Phosphosite changes in chicken blastoderms rewarmed for 4 hours after cold-induced diapause [1-218 of 875]

Chicken blastoderms held in diapause by storing eggs at 16 °C resume development once the eggs are warmed to incubation temperature. This comparison contrasts embryos rewarmed at 37.8 °C for 4 hours after about a week of cold storage with embryos still in diapause, each sample pooling several embryos. Phosphopeptides were TMT-labelled and enriched with Fe-NTA before LC-MS/MS.

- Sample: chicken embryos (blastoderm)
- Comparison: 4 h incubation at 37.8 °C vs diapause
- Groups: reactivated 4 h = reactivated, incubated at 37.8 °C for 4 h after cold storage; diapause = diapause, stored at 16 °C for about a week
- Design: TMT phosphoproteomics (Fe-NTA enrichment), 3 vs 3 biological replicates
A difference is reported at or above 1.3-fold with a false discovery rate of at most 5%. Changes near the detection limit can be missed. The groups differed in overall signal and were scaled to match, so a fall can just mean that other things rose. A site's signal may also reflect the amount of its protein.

Of 2503 phosphorylation sites compared, 493 were higher and 382 lower in “reactivated 4 h” than in “diapause”.

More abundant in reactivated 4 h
- Q9PTD6 S242+S245 (Ribosomal protein S6)  4.7-fold, 3/3 agree
- RASAL3 S1243+S1248 (Uncharacterized protein) [A0A1D5PCF7]  4.3-fold, 3/3 agree
- LOC776067 S1277+S1281 (Uncharacterized protein) [A0A3Q2U8L2]  4.1-fold, 3/3 agree
- RCJMB04_27p20 S484 (Targeting protein for Xklp2) [Q5ZIC6]  4-fold, 3/3 agree
- H1-10 S195 (H1 histone family member X) [A0A1D5PKI0]  3.9-fold, 3/3 agree
- ERCC6L S1070 (ERCC excision repair 6 like, spindle assembly checkpoint helicase) [F1NCD0]  3.5-fold, 3/3 agree
- ZNF609 S1318 (C2H2-type domain-containing protein) [A0A1D5PJ02]  3.4-fold, 3/3 agree
- WHSC1 S384+S387 (Uncharacterized protein) [A0A3Q2TWQ9]  3.4-fold, 3/3 agree
- RUNX1T1 S271 (Uncharacterized protein) [A0A1D5PBA3]  3.2-fold, 3/3 agree
- E1C5J4 S646 (Zinc finger protein 462)  3.1-fold, 3/3 agree
- RFC1 S365 (Replication factor C subunit 1) [F1NEP9]  3.1-fold, 3/3 agree
- SUPT5H T1026 (Transcription elongation factor SPT5) [Q5ZI08]  3-fold, 3/3 agree
- RIF1 T1534 (Telomere-associated protein RIF1) [E1C2U2]  3-fold, 3/3 agree
- NDRG1 T346+S352 (N-myc downstream regulated 1) [A0A3Q3A8D7]  2.9-fold, 3/3 agree
- MAP1S T998 (Microtubule associated protein 1S) [A0A1D5P251]  2.9-fold, 3/3 agree
- V9GW36 S959+S960 (Alpha thalassemia/mental retardation syndrome)  2.9-fold, 3/3 agree
- ADNP S1127+S1129 (Activity dependent neuroprotector homeobox) [E1C3L1]  2.8-fold, 3/3 agree
- NCL S94 (Nucleolin) [P15771]  2.8-fold, 3/3 agree
- SMPD4 S354 (Sphingomyelin phosphodiesterase 4) [A0A1D5NX09]  2.8-fold, 3/3 agree
- CDYL S474 (Chromo domain-containing protein) [A0A1D5PIT9]  2.7-fold, 3/3 agree
- RAB11FIP1 S273 (RAB11 family interacting protein 1) [A0A3Q2U8V0]  2.7-fold, 3/3 agree
- P08286 S189 (Histone H1.10)  2.7-fold, 3/3 agree
- LIN54 S313+S317 (Lin-54 DREAM MuvB core complex component) [A0A1D5P487]  2.6-fold, 3/3 agree
- LBR S73 (Delta(14)-sterol reductase LBR) [F6UZR6]  2.6-fold, 3/3 agree
- RCJMB04_27p20 S178 (Targeting protein for Xklp2) [Q5ZIC6]  2.6-fold, 3/3 agree
- PATL1 T191 (PAT1 homolog 1, processing body mRNA decay factor) [A0A1D5PJZ8]  2.6-fold, 3/3 agree
- SFSWAP S920+S922+S926 (Splicing factor SWAP) [A0A1D5PL57]  2.6-fold, 3/3 agree
- NOGO S41+S43 (Reticulon) [Q5MAJ0]  2.5-fold, 3/3 agree
- ZNF609 S577+S579 (C2H2-type domain-containing protein) [A0A1D5PJ02]  2.5-fold, 3/3 agree
- HMGI-C S44 (High mobility group protein I-C) [O73816]  2.5-fold, 3/3 agree
- RRP1B S628 (Uncharacterized protein) [A0A1D5PAP2]  2.5-fold, 3/3 agree
- CHERP S835 (Uncharacterized protein) [F1NDZ9]  2.5-fold, 3/3 agree
- BCL11A S586+S591 (Uncharacterized protein) [A0A1D5PMI2]  2.4-fold, 3/3 agree
- API5 S464 (Apoptosis inhibitor 5) [Q5ZMW3]  2.4-fold, 3/3 agree
- NUP153 S692 (Nucleoporin 153) [A0A1D5PXQ1]  2.4-fold, 3/3 agree
- PAFAH1B2 S9 (Platelet-activating factor acetylhydrolase IB subunit beta) [A0A3Q2UC12]  2.4-fold, 3/3 agree
- ATF7IP S672 (Activating transcription factor 7-interacting protein 1) [Q5ZIE8]  2.4-fold, 3/3 agree
- BCLAF1 S531 (BCL2 associated transcription factor 1) [A0A1D5PC74]  2.4-fold, 3/3 agree
- PAPOLB T635+S637 (Poly(A) polymerase) [A0A1D5P5T8]  2.3-fold, 3/3 agree
- GAS2L3 S446 (Uncharacterized protein) [R4GGB8]  2.3-fold, 3/3 agree
- LUZP1 S653 (Leucine zipper protein 1) [R4GHN9]  2.3-fold, 3/3 agree
- RIF1 T1402 (Telomere-associated protein RIF1) [E1C2U2]  2.3-fold, 3/3 agree
- PRPF4B S188 (Pre-mRNA processing factor 4B) [F1P4D7]  2.3-fold, 3/3 agree
- PCF11 S503+S505 (PCF11 cleavage and polyadenylation factor subunit) [F1NVV0]  2.3-fold, 3/3 agree
- SURF6 S89 (SURF6 domain-containing protein) [A0A1D5PPM7]  2.3-fold, 3/3 agree
- SALL4 S809 (Uncharacterized protein) [Q5F3B8]  2.2-fold, 3/3 agree
- NELFE S196 (Negative elongation factor complex member E) [A0A3Q2UGX9]  2.2-fold, 3/3 agree
- ung S53 (Uracil-DNA glycosylase) [Q8AYC6]  2.2-fold, 3/3 agree
- UIMC1 S541 (Ubiquitin interaction motif containing 1) [A0A1D5PZM5]  2.2-fold, 3/3 agree
- ILRUN S215 (Protein ILRUN) [Q5F3N9]  2.1-fold, 3/3 agree
- SIN3B S662 (SIN3 transcription regulator family member B) [F1NMJ8]  2.1-fold, 3/3 agree
- ZNF687 S136 (Zinc finger protein 687) [A0A1D5PTU9]  2.1-fold, 3/3 agree
- E1C5J4 S2124 (Zinc finger protein 462)  2.1-fold, 3/3 agree
- EEF1D S148 (Eukaryotic translation elongation factor 1 delta) [A0A1D5PPL7]  2.1-fold, 3/3 agree
- WBP4 S273 (WW domain-binding protein 4) [F1NXG2]  2.1-fold, 3/3 agree
- RBM6 S1088 (G-patch domain-containing protein) [A0A3Q2U5X7]  2.1-fold, 3/3 agree
- RFC1 S71 (Replication factor C subunit 1) [F1NEP9]  2.1-fold, 3/3 agree
- F1NA05 S110 (Uncharacterized protein)  2.1-fold, 3/3 agree
- E1BV10 S490 (Chromosome alignment maintaining phosphoprotein 1)  2.1-fold, 3/3 agree
- TET1 T76 (Tet_JBP domain-containing protein) [A0A1D5PKU4]  2.1-fold, 3/3 agree
- ZRANB2 S319 (Zinc finger Ran-binding domain-containing protein 2) [Q5ZLX5]  2.1-fold, 3/3 agree
- A0A182C5V8 S2624 (Nipped-B protein)  2.1-fold, 3/3 agree
- LOC776067 S1281 (Uncharacterized protein) [A0A3Q2U8L2]  2.1-fold, 3/3 agree
- RASAL3 S1243 (Uncharacterized protein) [A0A1D5PCF7]  2-fold, 3/3 agree
- DNAJC6 S588 (Uncharacterized protein) [F1NMI2]  2-fold, 3/3 agree
- HNRNPA1 S326 (Uncharacterized protein) [A0A1D5P5G1]  2-fold, 3/3 agree
- SAP130 S418 (Histone deacetylase complex subunit SAP130) [E1BRK2]  2-fold, 3/3 agree
- PPIL4 S420 (Peptidyl-prolyl cis-trans isomerase) [E1C3R0]  2-fold, 3/3 agree
- V9GW36 T563 (Alpha thalassemia/mental retardation syndrome)  2-fold, 3/3 agree
- RCJMB04_4j11 S802 (DNA ligase) [Q5ZLW6]  2-fold, 3/3 agree
- V9GW36 S316 (Alpha thalassemia/mental retardation syndrome)  2-fold, 3/3 agree
- ABL2 S580 (Tyrosine-protein kinase) [A0A1D5PPL3]  2-fold, 3/3 agree
- NMT2 S38 (Glycylpeptide N-tetradecanoyltransferase) [E1BTJ1]  2-fold, 3/3 agree
- E1BV10 S613 (Chromosome alignment maintaining phosphoprotein 1)  2-fold, 3/3 agree
- MCRS1 S333 (Microspherule protein 1) [A0A1L1RIR0]  2-fold, 3/3 agree
- P08285 S192 (Histone H1.03)  2-fold, 3/3 agree
- A0A3Q2UDL2 S502  2-fold, 3/3 agree
- PARD3B S745 (Par-3 family cell polarity regulator beta) [A0A3Q2TVG0]  2-fold, 3/3 agree
- BRCA1 S268 (Uncharacterized protein) [A0A3Q2TYI7]  1.9-fold, 3/3 agree
- MAP2K2 S293 (Dual-specificity mitogen-activated protein kinase kinase 2) [F1NYZ2]  1.9-fold, 3/3 agree
- EIF4ENIF1 S956 (Eukaryotic translation initiation factor 4E nuclear import factor 1) [E1BTK8]  1.9-fold, 3/3 agree
- ARHGEF7 S497 (Rho guanine nucleotide exchange factor 7) [A0A3Q2TZR1]  1.9-fold, 3/3 agree
- HACD3 S114 (Very-long-chain (3R)-3-hydroxyacyl-CoA dehydratase) [Q5ZM57]  1.9-fold, 3/3 agree
- ZNF609 S577 (C2H2-type domain-containing protein) [A0A1D5PJ02]  1.9-fold, 3/3 agree
- FAM21C S606+S607 (CAP-ZIP_m domain-containing protein) [F1NZV4]  1.9-fold, 3/3 agree
- BCL9L S122 (BCL9 like) [A0A3Q2U7D7]  1.9-fold, 3/3 agree
- RASAL3 S300+S302 (Uncharacterized protein) [A0A1D5PCF7]  1.9-fold, 3/3 agree
- RIF1 S1373 (Telomere-associated protein RIF1) [E1C2U2]  1.9-fold, 3/3 agree
- RASAL3 S1214 (Uncharacterized protein) [A0A1D5PCF7]  1.9-fold, 3/3 agree
- R3HDM1 S793 (R3H domain containing 1) [A0A1D5PMR0]  1.9-fold, 3/3 agree
- LOC107057625 S293+S295 (A-kinase anchoring protein 8) [A0A3Q2UBX8]  1.9-fold, 3/3 agree
- FAM193B S888 (Family with sequence similarity 193 member B) [A0A3Q2TZL5]  1.9-fold, 3/3 agree
- TCOF1 S575+S587 (LisH domain-containing protein) [F1NRG3]  1.9-fold, 3/3 agree
- AHCTF1 S1322+T1325 (Uncharacterized protein) [A0A3Q2U0K2]  1.9-fold, 3/3 agree
- MICAL3 S1785 (Microtubule associated monooxygenase, calponin and LIM domain containing 3) [A0A3Q2UF56]  1.9-fold, 3/3 agree
- MASTL S459 (Serine/threonine-protein kinase greatwall) [E1C2I2]  1.9-fold, 3/3 agree
- TSC2 S1365 (TSC complex subunit 2) [A0A1D5PCW5]  1.9-fold, 3/3 agree
- RNF113B S75 (Zinc finger protein 183) [Q67ER3]  1.9-fold, 3/3 agree
- DEK S301 (SAP domain-containing protein) [Q5F422]  1.9-fold, 3/3 agree
- PDCD4 S455 (Programmed cell death protein 4) [Q98TX3]  1.9-fold, 3/3 agree
- NPM2 S11 (Nucleophosmin/nucleoplasmin 2) [A0A3Q2UFZ5]  1.9-fold, 3/3 agree
- RPRD2 T687 (CID domain-containing protein) [H9L0N7]  1.9-fold, 3/3 agree
- LIN28B S233 (Protein lin-28 homolog B) [Q45KJ4]  1.9-fold, 3/3 agree
- CTR9 S1027 (CTR9 homolog, Paf1/RNA polymerase II complex component) [E1C9K0]  1.9-fold, 3/3 agree
- V9GW36 S810 (Alpha thalassemia/mental retardation syndrome)  1.9-fold, 3/3 agree
- TBC1D5 S590 (TBC1 domain family member 5) [E1BRI4]  1.9-fold, 3/3 agree
- RBBP6 S823 (RB binding protein 6, ubiquitin ligase) [E1C4G3]  1.8-fold, 3/3 agree
- CTR9 S947 (CTR9 homolog, Paf1/RNA polymerase II complex component) [E1C9K0]  1.8-fold, 3/3 agree
- LEO1 T620+S621 (Uncharacterized protein) [A0A1D5PHE8]  1.8-fold, 3/3 agree

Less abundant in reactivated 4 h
- RCJMB04_5e11 S586 (TACC_C domain-containing protein) [Q5ZLP9]  7-fold, 3/3 agree
- MARCKS S132 (Myristoylated alanine-rich C-kinase substrate) [A0A1D5PDE6]  6.9-fold, 3/3 agree
- MAX S140+S144 (Protein max) [P52162]  3.1-fold, 3/3 agree
- TPD52L2 S186 (Uncharacterized protein) [A0A1D5NXQ7]  3-fold, 3/3 agree
- FURIN S766+S768 (Trans Golgi network protease furin) [Q91000]  3-fold, 3/3 agree
- SELENOP1 S191 (SelP_N domain-containing protein) [A0A3Q2UGB8]  2.9-fold, 3/3 agree
- YAP1 S377 (Transcriptional coactivator YAP1) [A0A1D5PM63]  2.7-fold, 3/3 agree
- NAA30 S34 (N(alpha)-acetyltransferase 30, NatC catalytic subunit) [F1NF93]  2.7-fold, 3/3 agree
- MTFR1L S232 (Mitochondrial fission regulator 1 like) [F1P3T3]  2.7-fold, 3/3 agree
- YAP1 S162 (Transcriptional coactivator YAP1) [A0A1D5PM63]  2.6-fold, 3/3 agree
- CLIP1 S313 (CAP-Gly domain-containing linker protein 1) [O42184]  2.6-fold, 3/3 agree
- HN1 T59 (Hematological and neurological expressed 1) [A0A1L1RUW4]  2.5-fold, 3/3 agree
- C19orf43 S72 (Uncharacterized protein) [A0A3Q2U295]  2.5-fold, 3/3 agree
- NECAP2 T227 (DUF1681 domain-containing protein) [F1NN78]  2.5-fold, 3/3 agree
- Q2THW5 S397 (Palmitoyltransferase)  2.5-fold, 3/3 agree
- LSP1P1 S275 (Lymphocyte-specific protein 1 pseudo 1) [Q5F3Y0]  2.3-fold, 3/3 agree
- ZZZ3 S82 (Uncharacterized protein) [F1NID3]  2.2-fold, 3/3 agree
- SLITRK2 S489 (SLIT and NTRK like family member 2) [F1NEZ4]  2.2-fold, 3/3 agree
- ABLIM1 S614 (Uncharacterized protein) [E1BS96]  2.2-fold, 3/3 agree
- PFKP T783 (ATP-dependent 6-phosphofructokinase) [A0A1D5NYM1]  2.2-fold, 3/3 agree
- SERBP1 S333 (HABP4_PAI-RBP1 domain-containing protein) [F1NYE5]  2.2-fold, 3/3 agree
- VAPB S156 (MSP domain-containing protein) [F1NSW0]  2.1-fold, 3/3 agree
- ARPP19 S62 (cAMP-regulated phosphoprotein 19) [Q5ZLY8]  2.1-fold, 3/3 agree
- TPD52L2 S201+S205 (Uncharacterized protein) [A0A1D5NXQ7]  2.1-fold, 3/3 agree
- SPEN S3175 (Spen family transcriptional repressor) [A0A1D5P140]  2.1-fold, 3/3 agree
- MARCKSL1 S133 (Uncharacterized protein) [Q5ZKS0]  2.1-fold, 3/3 agree
- TSTD1 S284+S287 (Uncharacterized protein) [A0A3Q2TUR0]  2.1-fold, 3/3 agree
- rbf S65 (Progesterone receptor binding protein) [Q9YH14]  2.1-fold, 3/3 agree
- PNN S66 (Pinin, desmosome associated protein) [E1C2F2]  2.1-fold, 3/3 agree
- MARCKSL1 S118 (Uncharacterized protein) [Q5ZKS0]  2.1-fold, 3/3 agree
- ATP2B4 S1159 (Calcium-transporting ATPase) [A0A3Q2TVE8]  2-fold, 3/3 agree
- GJA1 S364 (Gap junction alpha-1 protein) [P14154]  2-fold, 3/3 agree
- YAP1 S60 (Transcriptional coactivator YAP1) [A0A1D5PM63]  2-fold, 3/3 agree
- CYC S48 (Cytochrome c) [P67881]  2-fold, 3/3 agree
- RRAGC S392+S395 (Uncharacterized protein) [A0A1D5PLJ0]  2-fold, 3/3 agree
- DBI T35 (Acyl-CoA-binding protein) [Q9PRL8]  2-fold, 3/3 agree
- TTYH3 S517 (Protein tweety homolog) [A0A3Q2TZU8]  2-fold, 3/3 agree
- ATF2 T53 (Cyclic AMP-dependent transcription factor ATF-2) [G1K360]  2-fold, 3/3 agree
- DTNA S665 (Dystrobrevin alpha) [A0A1D5NXN6]  2-fold, 3/3 agree
- ATF2 S94 (Cyclic AMP-dependent transcription factor ATF-2) [G1K360]  2-fold, 3/3 agree
- CARS1 S307 (Cysteine--tRNA ligase, cytoplasmic) [Q5F408]  1.9-fold, 3/3 agree
- TESK1 S485 (Testis associated actin remodelling kinase 1) [R4GJB8]  1.9-fold, 3/3 agree
- Q7LZ64 S26 (Vesicle-associated membrane protein 2)  1.9-fold, 3/3 agree
- K4Q293 S314 (Histidine-rich glycoprotein)  1.9-fold, 3/3 agree
- CST3 S115 (Cystatin domain-containing protein) [R4GLT1]  1.9-fold, 3/3 agree
- ALB S300 (Albumin) [P19121]  1.9-fold, 3/3 agree
- VTG3 S1680 (Vitellogenin-3) [A0A3Q2U347]  1.9-fold, 3/3 agree
- ANAPC1 S359 (Anaphase promoting complex subunit 1) [E1C2U7]  1.9-fold, 3/3 agree
- YAP1 S126 (Transcriptional coactivator YAP1) [A0A1D5PM63]  1.9-fold, 3/3 agree
- FKBP15 S1218 (Peptidylprolyl isomerase) [F1NNV4]  1.9-fold, 3/3 agree
- PIT S411 [Q98TD1]  1.9-fold, 3/3 agree
- YAP1 S363 (Transcriptional coactivator YAP1) [A0A1D5PM63]  1.9-fold, 3/3 agree
- UQCRHL S47 (Cytochrome b-c1 complex subunit 6) [D0VX28]  1.9-fold, 3/3 agree
- MAP1A S1346 (Microtubule associated protein 1A) [F1P3R3]  1.9-fold, 3/3 agree
- VPS26B S304 (VPS26, retromer complex component B) [F1NPH4]  1.9-fold, 3/3 agree
- VTG3 S930+S935 (Vitellogenin-3) [A0A3Q2U347]  1.9-fold, 3/3 agree
- EIF4G2 S390 (Eukaryotic translation initiation factor 4 gamma 2) [F1P4A7]  1.9-fold, 3/3 agree
- FGA S390+S391 (Fibrinogen alpha chain) [P14448]  1.9-fold, 3/3 agree
- NUFIP2 S618 (Nuclear FMR1 interacting protein 2) [A0A1D5PU44]  1.8-fold, 3/3 agree
- P02612 T19 (Myosin regulatory light chain 2, smooth muscle major isoform)  1.8-fold, 3/3 agree
- PAWR S248 (Pro-apoptotic WT1 regulator) [F1NA74]  1.8-fold, 3/3 agree
- ZDHHC18 S336 (Palmitoyltransferase) [A0A1D5P2Z2]  1.8-fold, 3/3 agree
- BCL2L1 S70 (Bcl-2-like protein 1) [Q07816]  1.8-fold, 3/3 agree
- NDUFA13 S109 (NADH:ubiquinone oxidoreductase subunit A13) [A0A1D5P179]  1.8-fold, 3/3 agree
- A0A3Q2TYK3 S422+S426 (Uncharacterized protein)  1.8-fold, 3/3 agree
- FGA S303 (Fibrinogen alpha chain) [P14448]  1.8-fold, 3/3 agree
- SON S1752+S1755 (Uncharacterized protein) [A0A3Q2TXG3]  1.8-fold, 3/3 agree
- TUBGCP2 T126+S127 (Gamma-tubulin complex component) [Q5ZKY5]  1.8-fold, 3/3 agree
- CLTB S156 (Clathrin light chain) [A0A1D5PJ40]  1.8-fold, 3/3 agree
- MAP4 T668+T669 (Microtubule-associated protein) [A0A1D5NW88]  1.8-fold, 3/3 agree
- CHMP5 T23 (Uncharacterized protein) [E1BSI4]  1.8-fold, 3/3 agree
- MAP1S S1033+S1043 (Microtubule associated protein 1S) [A0A1D5P251]  1.8-fold, 3/3 agree
- APOA1 S77 (Apolipoprotein A-I) [P08250]  1.8-fold, 3/3 agree
- RUNX1T1 S578 (Uncharacterized protein) [A0A1D5PBA3]  1.8-fold, 3/3 agree
- TMSB4X S44 (Thymosin beta) [R4GF71]  1.8-fold, 3/3 agree
- ERC1 S21 (ELKS/RAB6-interacting/CAST family member 1) [A0A3Q3A2G8]  1.8-fold, 3/3 agree
- A0A3Q2TYK3 T372 (Uncharacterized protein)  1.7-fold, 3/3 agree
- TNIP1 S590 (TNFAIP3 interacting protein 1) [F1NQ66]  1.7-fold, 3/3 agree
- EEF2 S38 (Elongation factor 2) [Q90705]  1.7-fold, 3/3 agree
- apoAIV S258 (Apolipoprotein AIV) [O93601]  1.7-fold, 3/3 agree
- RBM33 S58+S69 (RNA binding motif protein 33) [A0A1D5PCJ6]  1.7-fold, 3/3 agree
- CAST S710 (Uncharacterized protein) [A0A3Q2U6J9]  1.7-fold, 3/3 agree
- VTG3 S155+S157 (Vitellogenin-3) [Q91025]  1.7-fold, 3/3 agree
- HN1L S62 (Uncharacterized protein) [F1P0P0]  1.7-fold, 3/3 agree
- YAP1 S126+T140 (Transcriptional coactivator YAP1) [A0A1D5PM63]  1.7-fold, 3/3 agree
- ARHGAP21 S1529 (Uncharacterized protein) [F1NS04]  1.7-fold, 3/3 agree
- TP53BP1 S1403 (Tumor protein p53 binding protein 1) [A0A1D5P3K1]  1.7-fold, 3/3 agree
- VTG3 S1389 (Vitellogenin-3) [A0A3Q2U347]  1.7-fold, 3/3 agree
- BAG3 S274+S278 (BCL2 associated athanogene 3) [F1NY41]  1.7-fold, 3/3 agree
- A0A3Q2U7J0 S871 (Uncharacterized protein)  1.7-fold, 3/3 agree
- PWP1 S45+S48 (WD_REPEATS_REGION domain-containing protein) [F1NYF5]  1.7-fold, 3/3 agree
- MAX S141+S142+S144 (Protein max) [P52162]  1.7-fold, 3/3 agree
- MAPT S413+S417+S421 (Microtubule-associated protein) [A0A1D5NUN8]  1.7-fold, 3/3 agree
- VTG3 S930 (Vitellogenin-3) [A0A3Q2U347]  1.7-fold, 3/3 agree
- VTG3 S924 (Vitellogenin-3) [A0A3Q2U347]  1.7-fold, 3/3 agree
- VTG3 S149+S152+T153 (Vitellogenin-3) [Q91025]  1.7-fold, 3/3 agree
- EIF4EBP2 S27+T34+T44 (Uncharacterized protein) [A0A1L1RKV7]  1.7-fold, 3/3 agree
- TCP1 S553 (Uncharacterized protein) [Q5ZMG9]  1.7-fold, 3/3 agree
- GCGR S358+S360+S361+S362 (Uncharacterized protein) [A0A3Q2TZE4]  1.7-fold, 3/3 agree
- OTUD4 S940 (OTU deubiquitinase 4) [A0A1D5PFX4]  1.6-fold, 3/3 agree
- BubR1 S509 (Spindle checkpoint protein BubR1) [Q800D4]  1.6-fold, 3/3 agree
- B0LHV2 S213 (Truncated geminin)  1.6-fold, 3/3 agree
- AAK1 S556 (AP2 associated kinase 1) [A0A1D5NWL7]  1.6-fold, 3/3 agree
- PSEN1 T371+S372 (Presenilin-1) [Q4JIM4]  1.6-fold, 3/3 agree
- RBBP6 S1239 (RB binding protein 6, ubiquitin ligase) [E1C4G3]  1.6-fold, 3/3 agree
- SLC12A4 S1055 (Solute carrier family 12 member 4) [A0A1D5PMQ8]  1.6-fold, 3/3 agree
- GFPT1 S261 (Uncharacterized protein) [Q5ZIG5]  1.6-fold, 3/3 agree
- CTNND1 S269 (Catenin delta 1) [A0A3Q2U7N3]  1.6-fold, 3/3 agree
- MARCKS T244 (Myristoylated alanine-rich C-kinase substrate) [A0A1D5PDE6]  1.6-fold, 3/3 agree

Rewarming raises phosphorylation on proteins tied to cell division and DNA replication, among them linker histone H1, TPX2, ERCC6L, RFC1, RIF1, LIN54 and the lamin B receptor, along with ribosomal protein S6. Falls include MARCKS S132, a PKC substrate site, and two YAP1 sites. Blastoderms are dissected from yolk, so yolk-derived proteins can appear in the data and may reflect differing yolk carry-over during dissection.